## Homo sapiens TRMT61B – tRNA (adenine(58)-N(1))-methyltransferase, mitochondrial [Q9BVS5]

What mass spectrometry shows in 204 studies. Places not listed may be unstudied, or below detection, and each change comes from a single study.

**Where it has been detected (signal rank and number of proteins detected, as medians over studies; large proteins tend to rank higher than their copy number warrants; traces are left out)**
  MAST109 cells: no. 2100 of 8700 (1 study)
  KCNR cells: no. 2500 of 8700 (1 study)
  Mast97 cells: no. 2700 of 8700 (1 study)
  pancreatic neuroendocrine neoplasm: no. 2500 of 7000 (1 study)
  RC-K8 cells: no. 2700 of 7800 (1 study)
  N/TERT-1 keratinocytes: no. 2700 of 6900 (1 study)
  heart left ventricle: no. 2800 of 6800 (2 studies, 2600 to 2900)
  skin tumor: no. 2800 of 6500 (1 study)
  NCI-H929 cells: no. 3300 of 8500 (1 study)
  22Rv1 cells: no. 3100 of 7000 (2 studies, 2700 to 3400)
  colorectal cancer organoids: no. 2900 of 6300 (2 studies, 2400 to 3500)
  A673 cells: no. 3000 of 6300 (1 study)
  cultured breast cell line: no. 3200 of 6900 (1 study)
  A-498 cells: no. 3300 of 7400 (1 study)
  kidney: no. 2600 of 4500 (1 study)
  2-cell embryo: no. 3100 of 6100 (1 study)
  Ramos cells: no. 3300 of 6800 (1 study)
  U937 cells: no. 2700 of 4600 (4 studies, 2400 to 3300)
  mesenchymal stem cells: no. 3200 of 6300 (1 study)
  RH36 cells: no. 2600 of 4300 (1 study)
  A549 cells (Homo sapiens with Simian adenovirus Y25 with Severe acute respiratory syndrome coronavirus 2): no. 3300 of 6400 (1 study)
  HL-60 cells: no. 3100 of 5700 (1 study)
  skin-derived mast cells: no. 2600 of 4100 (1 study)
  SUM159PT cells: no. 3500 of 7200 (1 study)
  JJN-3 cells: no. 3800 of 8400 (1 study)
  left ventricle: no. 3300 of 6100 (2 studies, 3000 to 3700)
  BT40 cells: no. 2900 of 4600 (1 study)
  peripheral blood leukemia cells: no. 3200 of 5500 (1 study)
  AsPC-1 cells: no. 3500 of 6700 (1 study)
  PSN1 cells: no. 4100 of 8900 (1 study)
  BT-20 cells: no. 3900 of 8100 (1 study)
  kidney tubules: no. 3100 of 5000 (1 study)
  NALM-6 cells: no. 3900 of 8100 (1 study)
  1321N1 cells: no. 4600 of 11000 (1 study)
  hepatocytes: no. 3200 of 5100 (1 study)
  SIG-M5 cells: no. 3400 of 5800 (1 study)
  VCaP cells: no. 3700 of 7100 (1 study)
  right atrium: no. 3200 of 5200 (2 studies, 3000 to 3500)
  RKO cells: no. 3800 of 7100 (4 studies, 3600 to 4600)
  CD4+ T cells: no. 4000 of 7700 (1 study)
  SK-N-BE(2) cells: no. 3400 of 5600 (1 study)
  differentiated neural progenitor cells: no. 3500 of 5900 (1 study)
  proximal tubular epithelial cells: no. 3600 of 6400 (1 study)
  hESC-derived organoids: no. 3900 of 7200 (1 study)
  SH-SY5Y cells: no. 4300 of 8700 (7 studies, 2100 to 5800)
  A549 cells (Homo sapiens with Human adenovirus C serotype 5): no. 3500 of 5600 (1 study)
  OVCAR-3 cells: no. 4400 of 8700 (2 studies)
  OVCAR-8 cells: no. 3800 of 6600 (1 study)
  interventricular septum: no. 3500 of 5400 (1 study)
  A549 cells: no. 4300 of 8100 (8 studies, middle half 4200 to 4700)
  A549-ACE2 cells: no. 3800 of 6300 (1 study)
  A549-ACE2 cells (Homo sapiens with Severe acute respiratory syndrome-related coronavirus): no. 3300 of 4800 (1 study)
  RS4;11 cells: no. 3600 of 5800 (1 study)
  K029A cells: no. 3800 of 6300 (1 study)
  induced neurons: no. 4200 of 7600 (3 studies, 3900 to 6400)
  peripheral blood AML blasts: no. 3600 of 5500 (1 study)
  left atrium: no. 3500 of 5300 (1 study)
  MIA PaCa-2 cells: no. 4000 of 6900 (4 studies, 3600 to 5600)
  Kasumi-1 cells: no. 3700 of 5900 (1 study)
  EBC-1 cells: no. 4100 of 7100 (1 study)
  Ishikawa cells: no. 4000 of 6800 (1 study)
  ME-1 cells: no. 3700 of 5800 (1 study)
  PC-3 cells: no. 4200 of 7500 (4 studies, 2800 to 5300)
  A549-ACE2 cells (Homo sapiens with Severe acute respiratory syndrome coronavirus 2): no. 3900 of 6300 (1 study)
  choroid plexus organoids: no. 3900 of 6300 (1 study)
  HepG2 cells: no. 4400 of 8200 (9 studies, middle half 3300 to 5000)
  MM.1S cells: no. 4100 of 7000 (3 studies, 2600 to 4200)
  liver spheroids: no. 3800 of 5900 (1 study)
  cultured cancer cells: no. 4500 of 8300 (1 study)
  cervical squamous cell carcinoma cells: no. 3900 of 6300 (1 study)
  U2OS cells: no. 4300 of 7400 (5 studies, 1500 to 5000)
  OECM-1 cells: no. 4100 of 6700 (1 study)
  Hs 578T cells: no. 3700 of 5500 (1 study)
  GSC456 glioblastoma stem cells: no. 4200 of 7000 (1 study)
  blastocyst: no. 3800 of 5800 (1 study)
  cardiac organoids: no. 4100 of 6600 (1 study)
  Huh7 cells (Homo sapiens with SARS coronavirus): no. 4100 of 6500 (1 study)
  induced pluripotent stem cells: no. 4300 of 7300 (6 studies, 3600 to 4600)
  LPS141 cells: no. 4100 of 6600 (1 study)
  SK-MEL-2 cells: no. 4100 of 6600 (1 study)
  HEK293T cells: no. 4200 of 6700 (8 studies, middle half 3600 to 4800)
  MM6 cells: no. 3900 of 5900 (1 study)
  SK-N-BE(2) cells (Homo sapiens with Human alphaherpesvirus 3): no. 3800 of 5600 (1 study)
  MDA-MB-468 cells: no. 5300 of 11000 (1 study)
  myocardium: no. 4000 of 6000 (1 study)
  LNCaP cells: no. 4200 of 6600 (3 studies, 3100 to 4300)
  SK-MEL-28 cells: no. 5400 of 11000 (1 study)
  lung endothelial cells: no. 4800 of 8500 (1 study)
  HEK293 cells: no. 4500 of 7300 (4 studies, 3400 to 6200)
  Jurkat cells: no. 4600 of 7700 (2 studies, 4100 to 5000)
  iPSC-derived cardiomyocytes: no. 4900 of 8800 (2 studies, 4600 to 5300)
  LS180 cells: no. 5500 of 11000 (1 study)
  A549 cells (Homo sapiens with Influenza A virus): no. 4900 of 8600 (1 study)
  jejunal enterocytes: no. 4200 of 6200 (1 study)
  HEK293 Flp-In cells: no. 4900 of 8400 (1 study)
  organotypic epidermis: no. 4400 of 6700 (1 study)
  kidney tubulointerstitium: no. 4400 of 6800 (1 study)
  DLD-1 cells: no. 5200 of 9300 (2 studies, 5100 to 5300)
  NB1 cells: no. 4900 of 8300 (2 studies, 4300 to 5500)
  lymphoma cell lines: no. 5100 of 9100 (1 study)
  cerebral organoids: no. 4200 of 6100 (1 study)
  pancreatic cancer cells: no. 4500 of 7000 (2 studies, 4100 to 5000)
  T-ALL cells: no. 4700 of 7500 (1 study)
  KYSE-270 cells: no. 4900 of 8300 (1 study)
  MCF10A cells: no. 5000 of 8400 (2 studies, 3800 to 6100)
  K562 cells: no. 4800 of 7900 (4 studies, 4500 to 5700)
  OCI-AML3 cells: no. 4200 of 6000 (1 study)
  pericytes (Homo sapiens with Severe acute respiratory syndrome coronavirus 2): no. 4400 of 6500 (1 study)
  KM12 cells: no. 4500 of 6700 (1 study)
  kidney cortex: no. 4300 of 6200 (1 study)
  HAP1 cells: no. 5000 of 8300 (2 studies, 4300 to 5700)
  iPSC-derived macrophages: no. 5300 of 9100 (1 study)
  pericytes: no. 4400 of 6500 (1 study)
  pericytes (Homo sapiens with Human immunodeficiency virus 1 with Severe acute respiratory syndrome coronavirus 2): no. 4500 of 6500 (1 study)
  MDA-MB-231 cells: no. 5400 of 9500 (2 studies, 4600 to 6200)
  OCI-Ly1 cells: no. 4900 of 7900 (1 study)
  SW1990 cells: no. 4600 of 7000 (1 study)
  kidney tubular epithelial cells: no. 5300 of 9200 (1 study)
  A549-hACE2 cells: no. 4600 of 6700 (1 study)
  SEM cells: no. 5000 of 8100 (1 study)
  Calu-3 cells (Homo sapiens with Severe acute respiratory syndrome coronavirus 2): no. 4900 of 7500 (2 studies, 4500 to 5200)
  SW480 cells: no. 4800 of 7400 (4 studies, 4500 to 5700)
  A549-hACE2 cells (Homo sapiens with Severe acute respiratory syndrome coronavirus 2): no. 4600 of 6700 (1 study)
  Huh7 cells: no. 4900 of 7500 (4 studies, 4100 to 6500)
  BLM cells: no. 5000 of 7700 (1 study)
  prostate cancer cells: no. 5500 of 9600 (1 study)
  KM12C cells: no. 4600 of 6800 (1 study)
  AML cells: no. 4600 of 6600 (1 study)
  MV4-11 cells: no. 5000 of 7700 (2 studies, 4000 to 5900)
  Huh7 cells (Homo sapiens with MERS coronavirus): no. 4700 of 6900 (1 study)
  HCT116 cells: no. 5100 of 7900 (6 studies, 4000 to 6700)
  THP-1 macrophages (Homo sapiens with Vaccinia virus): no. 4900 of 7200 (1 study)
  BT-549 cells: no. 5000 of 7500 (1 study)
  SW620 cells: no. 5100 of 7900 (1 study)
  PANC-1 cells: no. 5300 of 8200 (2 studies, 4800 to 5700)
  NCI-H660 cells: no. 5700 of 9500 (1 study)
  mobilized peripheral blood CD34+ cells: no. 5300 of 8300 (1 study)
  embryoid bodies: no. 5000 of 7200 (1 study)
  HUVEC: no. 5500 of 8900 (2 studies, 5300 to 5700)
  MD55A3 cells: no. 5200 of 7700 (1 study)
  brain endothelial cells: no. 5500 of 8500 (1 study)
  gastric cancer cell lines: no. 5200 of 7500 (1 study)
  kidney endothelial cells: no. 5500 of 8500 (1 study)
  MCF7 cells: no. 5400 of 8100 (6 studies, 2900 to 5700)
  HT-29 cells: no. 5700 of 9100 (3 studies, 4600 to 6300)
  HT-1080 cells: no. 5500 of 8200 (1 study)
  Huh7 cells (Homo sapiens with Severe acute respiratory syndrome coronavirus 2): no. 5300 of 7600 (1 study)
  cardiac endothelial cells: no. 5600 of 8400 (1 study)
  HMy2.C1R cells: no. 5300 of 7700 (1 study)
  blood outgrowth endothelial cells: no. 5500 of 8300 (1 study)
  SU.86.86 cells: no. 5400 of 7900 (1 study)
  iPSC-derived neural cells: no. 5500 of 8300 (1 study)
  TT cells: no. 5500 of 8100 (1 study)
  NCI-H2030 cells: no. 5400 of 7900 (1 study)
  foreskin fibroblasts: no. 5900 of 8800 (1 study)
  liver endothelial cells: no. 5700 of 8400 (1 study)
  aortic endothelial cells: no. 5800 of 8600 (1 study)
  HaCaT cells: no. 6000 of 9000 (2 studies, 5400 to 6500)
  A375 cells: no. 5800 of 8500 (2 studies, 5400 to 6300)
  embryonic stem cells: no. 6100 of 9200 (2 studies, 5800 to 6500)
  D283 Med cells: no. 6600 of 9600 (1 study)
  colorectal tumor: no. 6900 of 10000 (1 study)

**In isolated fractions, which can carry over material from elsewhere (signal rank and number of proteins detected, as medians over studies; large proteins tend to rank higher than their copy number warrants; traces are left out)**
  SH-SY5Y cells, mitochondria: no. 830 of 3000 (1 study)

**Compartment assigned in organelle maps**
  mitochondrion: U2OS cells, NCI-H1975 cells, MRC-5 cells, fibroblasts, liver, HEK293 cells, SGBS adipocytes, iNeurons, A549 cells
  mitochondrial matrix: HEK293 cells, HCC827 cells, NCI-H322 cells

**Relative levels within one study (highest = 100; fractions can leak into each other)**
  biliary tract cancer cell lines 100, endometrium cancer cell lines 96, prostate cancer cell lines 89, autonomic ganglia cancer cell lines 80, down to haematopoietic and lymphoid cancer cell lines 35
  HL-60 cells 100, U-937 cells 83, SIG-M5 cells 80, OCI-AML5 cells 68, down to KG-1 cells 37
  697 cells 100, MN-60 cells 99, Kasumi-10 cells 96, A3 cells 81, down to COG-LL-355h cells 43

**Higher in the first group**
  STM METTL3 inhibitor vs DMSO, in cultured human cells: 1.3-fold (n=4)
  chronic heat stress 39 °C for 4 days vs 37 °C, wild type, in human HEK293T cells: 1.6-fold (n=3)
  PNPLA3-I148M vs wild-type PNPLA3, in human Hep3B hepatoma cells with endogenous PNPLA3 (HiBiT-tagged): 1.5-fold (n=8)
  Ngn2-induced neurons (18 days) vs hiPSCs, in human hiPSC-derived Ngn2-induced neurons vs human hiPSCs: 2.5-fold (n=2)
  day 60 vs day 5 of maturation, cTnC D65A mutant, in human iPSC-derived cardiomyocytes: quantified only in D65A day 60 flat (n=3)
  day 5 vs day 3 of doxycycline-induced NGN3 differentiation, in human NGN3-inducible iPSC-derived neurons (NGN3m line) differentiated in culture: quantified only in Day 5 (n=3)
  day 13 of differentiation vs day 0 iPSCs, in human Ff-I01 iPSCs differentiated into hepatocyte-like cells in 2D culture: 1.5-fold (n=3)
  day 17 of differentiation vs day 0 iPSCs, in human Ff-I01 iPSCs differentiated into hepatocyte-like cells in 2D culture: 2.1-fold (n=2)
  E14 (1 µM, 18 h) vs DMSO, in human MM.1S multiple myeloma cells: 1.8-fold (n=4)
  retinoic acid in 10% FBS for 6 days vs undifferentiated, in human SH-SY5Y neuroblastoma cells: 1.5-fold (n=3)
  MVA infection (12 h) vs mock-infected (12 h), in PMA-differentiated human THP-1 macrophages: 1.3-fold (n=2)
  MVA infection with cytosine arabinoside (12 h) vs mock-infected (12 h), in PMA-differentiated human THP-1 macrophages: 1.3-fold (n=2)
  TBXT-inhibiting DARPin D4 vs control DARPin E3_5, both with non-targeting sgRNA, in human UM-Chor1 chordoma cells expressing Cas9: 2.6-fold (n=3)

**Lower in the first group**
  cortical organoids (BrainPhys medium) vs undifferentiated iPSCs, in 10-week cortical organoids differentiated from human induced pluripotent stem cells vs human induced pluripotent stem cells (UCLiOO017-A-1 line): 1.7-fold (n=3)
  CB039 (24 h) vs DMSO, in human HCT-116 colon cancer cells: 1.7-fold (n=4)
  CB093 (24 h) vs DMSO, in human HCT-116 colon cancer cells: 1.6-fold (n=4)
  COX6B1 knockout vs wild type, in human HEK293 cells: 1.6-fold (n=3)
  induced hepatocytes vs iPSCs, both control, in induced hepatocytes differentiated from human iPSCs in culture vs human induced pluripotent stem cells: 2-fold (n=5)
  iPSC 201B7 vs parental dermal fibroblasts, in human induced pluripotent stem cells 201B7 vs human dermal fibroblasts HDF1388 in culture: 1.5-fold (n=3)
  day 15 of differentiation vs day 0, wild type, in human LUHMES cells differentiated towards neurons in culture: 1.6-fold (n=3)
  tamoxifen-resistant (TAMR) vs parental, both serum-starved and unstimulated, in human MCF7 breast cancer cells: 1.7-fold (n=3)
  TR-57 (150 nM, 48 h) vs DMSO vehicle, in human MDA-MB-231 triple-negative breast cancer cells: 1.8-fold (n=11)
  100 nM crenolanib vs DMSO control, in human MOLM-14 acute myeloid leukemia cells: 1.5-fold (n=3)
  5 uM brequinar (7 days) vs DMSO, in human PaTu-8902 pancreatic cancer cells: 1.6-fold (n=3)
  JNJ-64619178 plus indisulam (96 h) vs DMSO, in human PSN1 pancreatic cancer cells: 1.9-fold (n=8)
  CTCF degradation by IAA (24 h) vs untreated, in human SEM B-cell acute lymphoblastic leukemia cells carrying an auxin-inducible degron on CTCF: 1.3-fold (n=3)
  CTCF degradation by IAA (48 h) vs untreated, in human SEM B-cell acute lymphoblastic leukemia cells carrying an auxin-inducible degron on CTCF: 1.5-fold (n=3)
  10 µM TBBPA vs DMSO (8 days), in in vitro differentiated human SGBS adipocytes: 1.7-fold (n=4)
  MPP8 knockout vs non-targeting control, in human SK-N-BE2 neuroblastoma cells expressing Cas9: quantified only in NTC control (n=3)
  Pladienolide B (1.5 nM, 48 h) vs untreated, in human SW620 colorectal adenocarcinoma cells: 1.4-fold (n=3)

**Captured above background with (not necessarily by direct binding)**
  CXXC1 pull-down vs IgG control, in anti-IgG, anti-CXXC1 and anti-SETD1 immunoprecipitations from human multiple myeloma cells: 4.4-fold (n=4)

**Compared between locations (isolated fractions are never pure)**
  membrane/organelle fraction vs cytosol, resting cells, in Homo sapiens CD4+ T cells: 7.8-fold higher (n=3)
  liver sinusoidal endothelial cells vs hepatocytes, in Homo sapiens: 4.4-fold lower (n=3)